== NCU11196 (3-hydroxyacyl-CoA dehydrogenase) in Neurospora crassa ==

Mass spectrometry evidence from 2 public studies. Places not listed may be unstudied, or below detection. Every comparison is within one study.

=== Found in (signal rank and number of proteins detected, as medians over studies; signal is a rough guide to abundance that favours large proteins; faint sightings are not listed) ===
cultured cells; rank 2300 of 3600 (1 study)
mycelium; rank 2300 of 3600 (1 study)
conidia; rank 2300 of 3600 (1 study)